Title: NP_001163993.1 T-complex protein 1 subunit eta in Sus scrofa

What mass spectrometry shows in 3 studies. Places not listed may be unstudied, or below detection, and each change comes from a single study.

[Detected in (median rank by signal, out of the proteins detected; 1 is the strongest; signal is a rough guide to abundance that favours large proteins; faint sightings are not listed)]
• muscle satellite cells; #320 of 2700 (1 study)
• skeletal muscle (thigh); #430 of 1700 (1 study)
• skeletal muscle (upper arm); #420 of 1600 (1 study)
• skeletal muscle; #480 of 1800 (2 studies, 420 to 540)
• heart; #490 of 1300 (2 studies, 420 to 570)
• triceps brachii muscle; #540 of 950 (1 study)
• biceps femoris muscle; #590 of 910 (1 study)